## SLC17A5, Solute carrier family 17 member 5 in Sus scrofa

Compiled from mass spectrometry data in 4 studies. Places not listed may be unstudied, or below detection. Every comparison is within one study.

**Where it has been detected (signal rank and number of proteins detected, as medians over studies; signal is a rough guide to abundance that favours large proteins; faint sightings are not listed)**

  sperm	rank 1100 of 1700 (1 study)
  pancreas	rank 2600 of 6000 (1 study)
  pancreatic ductal organoids	rank 4100 of 8300 (1 study)
  anterior pituitary cells	rank 4100 of 6400 (1 study)